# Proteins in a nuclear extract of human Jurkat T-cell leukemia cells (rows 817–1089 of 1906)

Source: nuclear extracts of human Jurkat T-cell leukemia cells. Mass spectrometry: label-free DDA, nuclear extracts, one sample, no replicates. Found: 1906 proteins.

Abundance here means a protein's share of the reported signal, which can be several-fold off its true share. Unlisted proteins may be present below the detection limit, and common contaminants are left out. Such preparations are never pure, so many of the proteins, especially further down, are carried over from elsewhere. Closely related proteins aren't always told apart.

Cell division control protein 42 homolog (CDC42): 130 ppm, annotated in: cell membrane and cytoplasm; Coatomer subunit alpha (COPA): 130 ppm, annotated in: cytoplasm and Golgi; Splicing factor 3B subunit 6 (SF3B6): 130 ppm, annotated in: nucleus; Lysine--tRNA ligase (KARS1): 130 ppm, annotated in: cytoplasm and cytosol; Large ribosomal subunit protein bL27m (MRPL27): 130 ppm, annotated in: mitochondrion; Exosome complex component RRP43 (EXOSC8): 130 ppm, annotated in: cytoplasm and nucleus; Mitochondrial import inner membrane translocase subunit Tim23 (TIMM23): 130 ppm, annotated in: mitochondrion; Cellular tumor antigen p53 (TP53): 130 ppm, annotated in: cytoplasm and nucleus.
Protein lin-7 homolog C (LIN7C): 130 ppm, annotated in: cell membrane and basolateral cell membrane; Rac GTPase-activating protein 1 (RACGAP1): 130 ppm, annotated in: nucleus and cytoplasm; Large ribosomal subunit protein mL44 (MRPL44): 130 ppm, annotated in: mitochondrion; Alpha-adducin (ADD1): 130 ppm, annotated in: cytoplasm and cytoskeleton; U3 small nucleolar RNA-associated protein 25 homolog (UTP25): 130 ppm, annotated in: nucleus and nucleolus; PAT complex subunit CCDC47 (CCDC47): 130 ppm, annotated in: endoplasmic reticulum and rough endoplasmic reticulum membrane; Protein SCO2 homolog, mitochondrial (SCO2): 130 ppm, annotated in: mitochondrion; Elongin-C (ELOC): 130 ppm, annotated in: nucleus.
Coiled-coil domain-containing protein 86 (CCDC86): 130 ppm, annotated in: nucleus and chromosome; Aspartate--tRNA ligase, mitochondrial (DARS2): 120 ppm, annotated in: mitochondrion; Exosome complex component RRP42 (EXOSC7): 120 ppm, annotated in: nucleus and nucleolus; Small ribosomal subunit protein eS27 (RPS27): 120 ppm, annotated in: cytoplasm and nucleus; Signal recognition particle 9 kDa protein (SRP9): 120 ppm, annotated in: cytoplasm; Tight junction protein 1 (TJP1): 120 ppm, annotated in: cell membrane and cell junction; Vesicle-associated membrane protein-associated protein B/C (VAPB): 120 ppm, annotated in: endoplasmic reticulum; Probable ATP-dependent RNA helicase DDX52 (DDX52): 120 ppm, annotated in: nucleus and nucleolus.
Deoxynucleotidyltransferase terminal-interacting protein 2 (DNTTIP2): 120 ppm, annotated in: nucleus and nucleolus; Dimethyladenosine transferase (DIMT1): 120 ppm, annotated in: nucleus and nucleoplasm; Calponin-3 (CNN3): 120 ppm; Ribosome biogenesis protein BRX1 homolog (BRIX1): 120 ppm, annotated in: nucleus and nucleolus; Eukaryotic translation initiation factor 4H (EIF4H): 120 ppm, annotated in: cytoplasm and perinuclear region; Transmembrane emp24 domain-containing protein 9 (TMED9): 120 ppm, annotated in: endoplasmic reticulum and Golgi; Proline-, glutamic acid- and leucine-rich protein 1 (PELP1): 120 ppm, annotated in: nucleus and nucleolus; Tuftelin-interacting protein 11 (TFIP11): 120 ppm, annotated in: cytoplasm and nucleus.
Large ribosomal subunit protein bL17m (MRPL17): 120 ppm, annotated in: mitochondrion; CD2 antigen cytoplasmic tail-binding protein 2 (CD2BP2): 120 ppm, annotated in: cytoplasm and nucleus; General transcription factor 3C polypeptide 2 (GTF3C2): 120 ppm, annotated in: nucleus; Obg-like ATPase 1 (OLA1): 120 ppm, annotated in: cytoplasm and nucleus; Insulin-like growth factor 2 mRNA-binding protein 3 (IGF2BP3): 120 ppm, annotated in: nucleus and cytoplasm; Elongation factor Tu, mitochondrial (TUFM): 120 ppm, annotated in: mitochondrion; Nuclear protein localization protein 4 homolog (NPLOC4): 120 ppm, annotated in: cytoplasm and cytosol; CUGBP Elav-like family member 2 (CELF2): 120 ppm, annotated in: nucleus and cytoplasm.
Double-stranded RNA-binding protein Staufen homolog 1 (STAU1): 120 ppm, annotated in: cytoplasm and rough endoplasmic reticulum; Homeobox protein cut-like 1 (CUX1): 120 ppm, annotated in: nucleus; GMP synthase [glutamine-hydrolyzing] (GMPS): 120 ppm, annotated in: cytoplasm and cytosol; Emerin (EMD): 120 ppm, annotated in: nucleus; Cell division cycle protein 27 homolog (CDC27): 120 ppm, annotated in: nucleus and cytoplasm; Transmembrane emp24 domain-containing protein 4 (TMED4): 120 ppm, annotated in: endoplasmic reticulum; Cohesin subunit SA-2 (STAG2): 120 ppm, annotated in: nucleus and chromosome; 28 kDa heat- and acid-stable phosphoprotein (PDAP1): 120 ppm.
Myelin expression factor 2 (MYEF2): 120 ppm, annotated in: nucleus; Pre-mRNA-splicing factor SPF27 (BCAS2): 120 ppm, annotated in: nucleus and nucleolus; Insulin receptor substrate 4 (IRS4): 120 ppm, annotated in: cell membrane; Replication factor C subunit 5 (RFC5): 120 ppm, annotated in: nucleus; Catenin alpha-1 (CTNNA1): 120 ppm, annotated in: cytoplasm and cytoskeleton; Growth factor receptor-bound protein 2 (GRB2): 120 ppm, annotated in: nucleus and cytoplasm; 14-3-3 protein eta (YWHAH): 120 ppm; DDB1- and CUL4-associated factor 7 (DCAF7): 120 ppm, annotated in: cytoplasm and nucleus.
Sorting and assembly machinery component 50 homolog (SAMM50): 120 ppm, annotated in: mitochondrion and cytoplasm; Replication factor C subunit 1 (RFC1): 120 ppm, annotated in: nucleus; TOX high mobility group box family member 4 (TOX4): 120 ppm, annotated in: nucleus and chromosome; Hepatoma-derived growth factor-related protein 3 (HDGFL3): 110 ppm, annotated in: nucleus; Small ribosomal subunit protein mS25 (MRPS25): 110 ppm, annotated in: mitochondrion; Regulation of nuclear pre-mRNA domain-containing protein 1A (RPRD1A): 110 ppm, annotated in: nucleus; Serine/threonine-protein phosphatase PP1-beta catalytic subunit (PPP1CB): 110 ppm, annotated in: cytoplasm and nucleus; U6 snRNA-associated Sm-like protein LSm6 (LSM6): 110 ppm, annotated in: cytoplasm and nucleus.
Transcriptional repressor CTCF (CTCF): 110 ppm, annotated in: nucleus and nucleoplasm; Pumilio homolog 2 (PUM2): 110 ppm, annotated in: cytoplasm and cytoplasmic granule; SWI/SNF-related matrix-associated actin-dependent regulator of chromatin subfamily D member 2 (SMARCD2): 110 ppm, annotated in: nucleus; Inorganic pyrophosphatase (PPA1): 110 ppm, annotated in: cytoplasm; DNA damage-binding protein 1 (DDB1): 110 ppm, annotated in: cytoplasm and nucleus; Transmembrane protein 43 (TMEM43): 110 ppm, annotated in: endoplasmic reticulum and nucleus; Mortality factor 4-like protein 1 (MORF4L1): 110 ppm, annotated in: nucleus; T-complex protein 1 subunit alpha (TCP1): 110 ppm, annotated in: cytoplasm and cytosol.
Alpha-centractin (ACTR1A): 110 ppm, annotated in: cytoplasm and cytoskeleton; Drebrin-like protein (DBNL): 110 ppm, annotated in: cytoplasm and cytoskeleton; Large ribosomal subunit protein bL28m (MRPL28): 110 ppm, annotated in: mitochondrion; Actin-related protein 2/3 complex subunit 2 (ARPC2): 110 ppm, annotated in: cytoplasm and cytoskeleton; Cell growth-regulating nucleolar protein (LYAR): 110 ppm, annotated in: nucleus and nucleolus; Proteasome subunit beta type-1 (PSMB1): 110 ppm, annotated in: cytoplasm and nucleus; Exosome complex component MTR3 (EXOSC6): 110 ppm, annotated in: cytoplasm and nucleus; CUGBP Elav-like family member 1 (CELF1): 110 ppm, annotated in: nucleus and cytoplasm.
D-3-phosphoglycerate dehydrogenase (PHGDH): 110 ppm; Large ribosomal subunit protein bL12m (MRPL12): 110 ppm, annotated in: mitochondrion; Membrane-associated progesterone receptor component 1 (PGRMC1): 110 ppm, annotated in: microsome membrane and smooth endoplasmic reticulum membrane; Serum response factor-binding protein 1 (SRFBP1): 110 ppm, annotated in: cytoplasm and perinuclear region; Large ribosomal subunit protein uL13m (MRPL13): 110 ppm, annotated in: mitochondrion; E3 ubiquitin-protein ligase TRIP12 (TRIP12): 110 ppm, annotated in: nucleus and nucleoplasm; Glutamate dehydrogenase 1, mitochondrial (GLUD1/GLUD2): 110 ppm, annotated in: mitochondrion and endoplasmic reticulum; Chromobox protein homolog 5 (CBX5): 110 ppm, annotated in: nucleus and chromosome.
Translationally-controlled tumor protein (TPT1): 110 ppm, annotated in: cytoplasm; Testis-specific Y-encoded-like protein 1 (TSPYL1): 110 ppm, annotated in: nucleus and nucleolus; 18S rRNA (guanine-N(7))-methyltransferase (BUD23): 110 ppm, annotated in: nucleus and nucleoplasm; Actin-related protein 2 (ACTR2): 110 ppm, annotated in: cytoplasm and cytoskeleton; Large ribosomal subunit protein bL9m (MRPL9): 110 ppm, annotated in: mitochondrion; Protein Wiz (WIZ): 110 ppm, annotated in: nucleus; Signal recognition particle receptor subunit beta (SRPRB): 110 ppm, annotated in: endoplasmic reticulum; Transcriptional repressor p66-beta (GATAD2B): 110 ppm, annotated in: nucleus and chromosome.
Eukaryotic translation initiation factor 2A (EIF2A): 110 ppm; Telomeric repeat-binding factor 2-interacting protein 1 (TERF2IP): 110 ppm, annotated in: nucleus and cytoplasm; Large ribosomal subunit protein uL24m (MRPL24): 110 ppm, annotated in: mitochondrion; General transcription factor 3C polypeptide 3 (GTF3C3): 100 ppm, annotated in: nucleus; Hsc70-interacting protein (ST13/ST13P5/ST13P4): 100 ppm, annotated in: cytoplasm; ATP synthase F(0) complex subunit f, mitochondrial (ATP5MF): 100 ppm, annotated in: mitochondrion; AT-rich interactive domain-containing protein 4B (ARID4B): 100 ppm, annotated in: nucleus and cytoplasm; Exosome complex component RRP46 (EXOSC5): 100 ppm, annotated in: nucleus and nucleolus.
F-actin-capping protein subunit beta (CAPZB): 100 ppm, annotated in: cytoplasm and cytoskeleton; Proteasome subunit alpha type-6 (PSMA6): 100 ppm, annotated in: cytoplasm and nucleus; Centromere protein F (CENPF): 100 ppm, annotated in: cytoplasm and perinuclear region; Actin-related protein 2/3 complex subunit 4 (ARPC4): 100 ppm, annotated in: cytoplasm and cytoskeleton; Mitochondrial dicarboxylate carrier (SLC25A10): 100 ppm, annotated in: mitochondrion; Zinc finger protein OZF (ZNF146): 100 ppm, annotated in: nucleus; Small ribosomal subunit protein uS3m (MRPS24): 100 ppm, annotated in: mitochondrion; DNA-directed RNA polymerase II subunit RPB2 (POLR2B): 100 ppm, annotated in: nucleus.
RNA cytosine C(5)-methyltransferase NSUN2 (NSUN2): 100 ppm, annotated in: nucleus and nucleolus; Transducin beta-like protein 3 (TBL3): 100 ppm, annotated in: nucleus and nucleolus; Small ribosomal subunit protein mS40 (MRPS18B): 100 ppm, annotated in: mitochondrion; Polynucleotide 5'-hydroxyl-kinase NOL9 (NOL9): 100 ppm, annotated in: nucleus and nucleolus; Eukaryotic translation elongation factor 1 epsilon-1 (EEF1E1): 100 ppm, annotated in: cytoplasm and cytosol; Thioredoxin-like protein 4A (TXNL4A): 100 ppm, annotated in: nucleus; Leucine-rich repeat and WD repeat-containing protein 1 (LRWD1): 100 ppm, annotated in: nucleus and chromosome; Exosome complex component CSL4 (EXOSC1): 100 ppm, annotated in: nucleus and nucleolus.
Polymerase delta-interacting protein 2 (POLDIP2): 100 ppm, annotated in: mitochondrion and nucleus; Protein CMSS1 (CMSS1): 100 ppm; Proteasome subunit alpha type-4 (PSMA4): 100 ppm, annotated in: cytoplasm and nucleus; DNA methyltransferase 1-associated protein 1 (DMAP1): 100 ppm, annotated in: nucleus and cytoplasm; Aspartate aminotransferase, mitochondrial (GOT2): 99 ppm, annotated in: mitochondrion and cell membrane; Transcriptional repressor p66-alpha (GATAD2A): 99 ppm, annotated in: nucleus and chromosome; Kinesin-like protein KIFC1 (KIFC1): 99 ppm, annotated in: nucleus and cytoplasm; Small ribosomal subunit protein uS14m (MRPS14): 99 ppm, annotated in: mitochondrion.
Septin-2 (SEPTIN2): 99 ppm, annotated in: cytoplasm and cytoskeleton; Ras-related protein Rab-21 (RAB21): 99 ppm, annotated in: endoplasmic reticulum and Golgi; Very-long-chain (3R)-3-hydroxyacyl-CoA dehydratase 3 (HACD3): 99 ppm, annotated in: endoplasmic reticulum; Large ribosomal subunit protein bL19m (MRPL19): 99 ppm, annotated in: mitochondrion; Tubulin beta-2B chain (TUBB2B): 99 ppm, annotated in: cytoplasm and cytoskeleton; Ataxin-2-like protein (ATXN2L): 99 ppm, annotated in: membrane and cytoplasm; Cytotoxic granule associated RNA binding protein TIA1 (TIA1): 98 ppm, annotated in: nucleus and cytoplasm; Histone acetyltransferase KAT7 (KAT7): 98 ppm, annotated in: nucleus and chromosome.
Replication factor C subunit 3 (RFC3): 98 ppm, annotated in: nucleus; Keratin, type II cytoskeletal 8 (KRT8): 98 ppm, annotated in: cytoplasm and nucleus; RNA-binding protein 12B (RBM12B): 98 ppm; PHD finger-like domain-containing protein 5A (PHF5A): 98 ppm, annotated in: nucleus; NF-kappa-B-activating protein (NKAP): 98 ppm, annotated in: nucleus; Malignant T-cell-amplified sequence 1 (MCTS1/MCTS2): 98 ppm, annotated in: cytoplasm; WD repeat-containing protein 18 (WDR18): 98 ppm, annotated in: nucleus and nucleolus; Large ribosomal subunit protein eL34 (RPL34): 97 ppm, annotated in: cytoplasm and cytosol.
H/ACA ribonucleoprotein complex subunit 2 (NHP2): 97 ppm, annotated in: nucleus and nucleolus; Protein transport protein Sec23B (SEC23B): 97 ppm, annotated in: cytoplasmic vesicle and copii-coated vesicle membrane; Large ribosomal subunit protein mL46 (MRPL46): 97 ppm, annotated in: mitochondrion; Ribosomal biogenesis factor (RBIS): 96 ppm, annotated in: nucleus and nucleolus; Nuclear distribution protein nudE-like 1 (NDEL1): 96 ppm, annotated in: cytoplasm and cytoskeleton; YTH domain-containing family protein 2 (YTHDF2): 96 ppm, annotated in: cytoplasm and cytosol; WD repeat-containing protein 43 (WDR43): 96 ppm, annotated in: nucleus and nucleolus; G2/mitotic-specific cyclin-B1 (CCNB1): 96 ppm, annotated in: cytoplasm and nucleus.
V-type proton ATPase subunit B, brain isoform (ATP6V1B2): 96 ppm, annotated in: apical cell membrane and melanosome; S-phase kinase-associated protein 1 (SKP1): 96 ppm; Eukaryotic translation initiation factor 4E (EIF4E): 95 ppm, annotated in: cytoplasm and p-body; Syntaxin-7 (STX7): 95 ppm, annotated in: early endosome membrane; Large ribosomal subunit protein uL23m (MRPL23): 95 ppm, annotated in: mitochondrion; Nuclear pore complex protein Nup50 (NUP50): 95 ppm, annotated in: nucleus and nuclear pore complex; Glycerol-3-phosphate dehydrogenase, mitochondrial (GPD2): 95 ppm, annotated in: mitochondrion; Secretory carrier-associated membrane protein 3 (SCAMP3): 94 ppm, annotated in: membrane.
Golgi reassembly-stacking protein 2 (GORASP2): 94 ppm, annotated in: Golgi and endoplasmic reticulum; Acetyl-CoA acetyltransferase, mitochondrial (ACAT1): 94 ppm, annotated in: mitochondrion; 28S rRNA (cytosine-C(5))-methyltransferase (NSUN5): 94 ppm, annotated in: nucleus and nucleolus; RNA transcription, translation and transport factor protein (RTRAF): 94 ppm, annotated in: nucleus and cytoplasm; Survival of motor neuron-related-splicing factor 30 (SMNDC1): 93 ppm, annotated in: nucleus and cajal body; La-related protein 4 (LARP4): 93 ppm, annotated in: cytoplasm and stress granule; Desmoplakin (DSP): 93 ppm, annotated in: cell junction and desmosome; Ragulator complex protein LAMTOR1 (LAMTOR1): 93 ppm, annotated in: lysosome and late endosome membrane.
Vesicle-fusing ATPase (NSF): 92 ppm, annotated in: cytoplasm; Translocation protein SEC63 homolog (SEC63): 92 ppm, annotated in: endoplasmic reticulum; Vacuolar protein sorting-associated protein 29 (VPS29): 92 ppm, annotated in: cytoplasm and membrane; Forkhead box protein C1 (FOXC1): 92 ppm, annotated in: nucleus; Ankyrin repeat domain-containing protein 35 (ANKRD35): 92 ppm; Putative RNA-binding protein Luc7-like 2 (LUC7L2): 92 ppm, annotated in: nucleus and nucleoplasm; Large ribosomal subunit protein mL48 (MRPL48): 92 ppm, annotated in: mitochondrion; Peptidyl-prolyl cis-trans isomerase H (PPIH): 92 ppm, annotated in: nucleus and cytoplasm.
Proteasome subunit alpha type-3 (PSMA3): 92 ppm, annotated in: cytoplasm and nucleus; Small ribosomal subunit protein uS9m (MRPS9): 92 ppm, annotated in: mitochondrion; Peptidyl-prolyl cis-trans isomerase-like 4 (PPIL4): 91 ppm, annotated in: nucleus; Ornithine aminotransferase, mitochondrial (OAT): 91 ppm, annotated in: mitochondrion; OCIA domain-containing protein 1 (OCIAD1): 91 ppm, annotated in: endosome; Polypeptide N-acetylgalactosaminyltransferase 2 (GALNT2): 91 ppm, annotated in: Golgi and secreted; Sterile alpha motif domain-containing protein 1 (SAMD1): 91 ppm, annotated in: nucleus and chromosome; Peptidyl-prolyl cis-trans isomerase FKBP8 (FKBP8): 90 ppm, annotated in: mitochondrion.
Eukaryotic translation initiation factor 6 (EIF6): 90 ppm, annotated in: cytoplasm and nucleus; Cell division cycle protein 23 homolog (CDC23): 90 ppm; C-terminal-binding protein 2 (CTBP2): 90 ppm, annotated in: nucleus and synapse; Non-histone chromosomal protein HMG-14 (HMGN1): 90 ppm, annotated in: nucleus and cytoplasm; NADH dehydrogenase [ubiquinone] 1 alpha subcomplex subunit 13 (NDUFA13): 90 ppm, annotated in: mitochondrion and nucleus; Protein SDA1 homolog (SDAD1): 90 ppm, annotated in: nucleus and nucleolus; DDRGK domain-containing protein 1 (DDRGK1): 89 ppm, annotated in: endoplasmic reticulum; Polycomb protein SUZ12 (SUZ12): 89 ppm, annotated in: nucleus.
26S proteasome regulatory subunit 4 (PSMC1): 89 ppm, annotated in: cytoplasm and nucleus; Tudor-interacting repair regulator protein (NUDT16L1): 89 ppm, annotated in: nucleus; Small ribosomal subunit protein uS19 (RPS15): 89 ppm, annotated in: cytoplasm; Exosome complex component RRP45 (EXOSC9): 88 ppm, annotated in: cytoplasm and nucleus; Histone-lysine N-methyltransferase NSD2 (NSD2): 88 ppm, annotated in: nucleus and chromosome; Bifunctional phosphoribosylaminoimidazole carboxylase/phosphoribosylaminoimidazole succinocarboxamide synthetase (PAICS): 88 ppm; BOS complex subunit NCLN (NCLN): 88 ppm, annotated in: endoplasmic reticulum; Elongin-B (ELOB): 88 ppm, annotated in: nucleus.
Cell division cycle protein 16 homolog (CDC16): 88 ppm, annotated in: cytoplasm and cytoskeleton; Protein CUSTOS (CUSTOS): 87 ppm, annotated in: nucleus; Mannosyl-oligosaccharide glucosidase (MOGS): 87 ppm, annotated in: endoplasmic reticulum; Leucine-rich repeat-containing protein 47 (LRRC47): 87 ppm; pre-rRNA 2'-O-ribose RNA methyltransferase FTSJ3 (FTSJ3): 86 ppm, annotated in: nucleus and nucleolus; Transcription factor Sp1 (SP1): 86 ppm, annotated in: nucleus and cytoplasm; Cytochrome c oxidase subunit 5A, mitochondrial (COX5A): 86 ppm, annotated in: mitochondrion; Protein LYRIC (MTDH): 85 ppm, annotated in: endoplasmic reticulum and nucleus.
Protein disulfide-isomerase A4 (PDIA4): 85 ppm, annotated in: endoplasmic reticulum and melanosome; Set1/Ash2 histone methyltransferase complex subunit ASH2 (ASH2L): 85 ppm, annotated in: nucleus; Adenine phosphoribosyltransferase (APRT): 85 ppm, annotated in: cytoplasm; Transmembrane 9 superfamily member 3 (TM9SF3): 84 ppm, annotated in: membrane; Zinc finger CCCH domain-containing protein 13 (ZC3H13): 84 ppm, annotated in: nucleus and nucleoplasm; Cofilin-2 (CFL2): 84 ppm, annotated in: nucleus and cytoplasm; KIF-binding protein (KIFBP): 84 ppm, annotated in: cytoplasm and cytoskeleton; Elongation factor 1-beta (EEF1B2): 84 ppm.
FAS-associated factor 2 (FAF2): 84 ppm, annotated in: cytoplasm and lipid droplet; Transcription elongation factor A protein 1 (TCEA1): 84 ppm, annotated in: nucleus; Pre-mRNA-splicing factor ATP-dependent RNA helicase DHX16 (DHX16): 83 ppm, annotated in: nucleus and nucleoplasm; RNA-binding protein 5 (RBM5): 83 ppm, annotated in: nucleus; Transcription initiation factor TFIID subunit 4 (TAF4): 83 ppm, annotated in: nucleus; 26S proteasome non-ATPase regulatory subunit 1 (PSMD1): 83 ppm; Large ribosomal subunit protein mL38 (MRPL38): 83 ppm, annotated in: mitochondrion; WD repeat-containing protein 36 (WDR36): 82 ppm, annotated in: nucleus and nucleolus.
Zinc finger CCCH domain-containing protein 18 (ZC3H18): 82 ppm, annotated in: nucleus; Eukaryotic translation initiation factor 5 (EIF5): 82 ppm, annotated in: cytoplasm; Proteasome activator complex subunit 3 (PSME3): 81 ppm, annotated in: nucleus and cytoplasm; Ubiquitin carboxyl-terminal hydrolase 48 (USP48): 80 ppm, annotated in: cytoplasm and nucleus; Pre-mRNA-splicing factor 38B (PRPF38B): 80 ppm, annotated in: nucleus; Serine/threonine-protein phosphatase 2A catalytic subunit alpha isoform (PPP2CA/PPP2CB): 80 ppm, annotated in: cytoplasm and nucleus; 26S proteasome non-ATPase regulatory subunit 2 (PSMD2): 80 ppm; SAP30-binding protein (SAP30BP): 80 ppm, annotated in: nucleus.
YEATS domain-containing protein 4 (YEATS4): 80 ppm, annotated in: nucleus; Ribosomal biogenesis protein LAS1L (LAS1L): 79 ppm, annotated in: nucleus and nucleolus; 26S proteasome regulatory subunit 6B (PSMC4): 79 ppm, annotated in: cytoplasm and nucleus; Histone lysine demethylase PHF8 (PHF8): 79 ppm, annotated in: nucleus and nucleolus; Ras-related protein Rab-14 (RAB14): 79 ppm, annotated in: recycling endosome and early endosome membrane; Nucleolar protein 14 (NOP14): 79 ppm, annotated in: nucleus and nucleolus; Mitochondrial carrier homolog 2 (MTCH2): 79 ppm, annotated in: mitochondrion; DNA/RNA-binding protein KIN17 (KIN): 79 ppm, annotated in: nucleus and cytoplasm.
HIRA-interacting protein 3 (HIRIP3): 78 ppm, annotated in: nucleus; Zinc finger MYM-type protein 2 (ZMYM2): 78 ppm, annotated in: nucleus; Replication protein A 14 kDa subunit (RPA3): 78 ppm, annotated in: nucleus; Lamin-B1 (LMNB1): 78 ppm, annotated in: nucleus; Ribosome biogenesis protein BMS1 homolog (BMS1): 78 ppm, annotated in: nucleus and nucleolus; Translocon-associated protein subunit beta (SSR2): 78 ppm, annotated in: endoplasmic reticulum; Nucleolar complex protein 2 homolog (NOC2L): 78 ppm, annotated in: nucleus and nucleoplasm; Origin recognition complex subunit 2 (ORC2): 77 ppm, annotated in: nucleus.
Probable ATP-dependent RNA helicase DDX49 (DDX49): 77 ppm, annotated in: nucleus and nucleolus; 26S proteasome regulatory subunit 6A (PSMC3): 77 ppm, annotated in: cytoplasm and nucleus; Transforming protein RhoA (RHOA/RHOC): 77 ppm, annotated in: cell membrane and cytoplasm; PRKC apoptosis WT1 regulator protein (PAWR): 77 ppm, annotated in: cytoplasm and nucleus; Leucine-rich repeat-containing protein 41 (LRRC41): 77 ppm; AP-2 complex subunit mu (AP2M1): 77 ppm, annotated in: cell membrane and membrane; Pre-mRNA-splicing factor ATP-dependent RNA helicase PRP16 (DHX38): 76 ppm, annotated in: nucleus; Tyrosine--tRNA ligase, mitochondrial (YARS2): 76 ppm, annotated in: mitochondrion.
Vacuolar protein sorting-associated protein 26A (VPS26A): 76 ppm, annotated in: cytoplasm and endosome membrane; 26S proteasome non-ATPase regulatory subunit 7 (PSMD7): 76 ppm; ATP synthase subunit epsilon-like protein, mitochondrial (ATP5F1EP2/ATP5F1E): 76 ppm, annotated in: mitochondrion; AT-rich interactive domain-containing protein 1A (ARID1A): 76 ppm, annotated in: nucleus; Solute carrier family 2, facilitated glucose transporter member 1 (SLC2A1): 76 ppm, annotated in: cell membrane and melanosome; RNA-binding protein FXR1 (FXR1): 76 ppm, annotated in: cytoplasm and cytoplasmic ribonucleoprotein granule; NADH dehydrogenase [ubiquinone] 1 alpha subcomplex assembly factor 4 (NDUFAF4): 76 ppm, annotated in: mitochondrion and membrane; Glycylpeptide N-tetradecanoyltransferase 1 (NMT1): 76 ppm, annotated in: cytoplasm and cytosol.
Cyclic AMP-responsive element-binding protein 1 (CREB1): 76 ppm, annotated in: nucleus; Telomerase RNA component interacting RNase (TRIR): 76 ppm; Transcription elongation factor SPT4 (SUPT4H1): 75 ppm, annotated in: nucleus; TP53-binding protein 1 (TP53BP1): 75 ppm, annotated in: nucleus and chromosome; Pre-mRNA-splicing factor SYF1 (XAB2): 75 ppm, annotated in: nucleus; Adenosylhomocysteinase (AHCY): 75 ppm, annotated in: cytoplasm and melanosome; Ribonucleases P/MRP protein subunit POP1 (POP1): 75 ppm, annotated in: nucleus and nucleolus; Transcriptional repressor protein YY1 (YY1): 75 ppm, annotated in: nucleus.
Telomeric repeat-binding factor 2 (TERF2): 75 ppm, annotated in: nucleus and chromosome.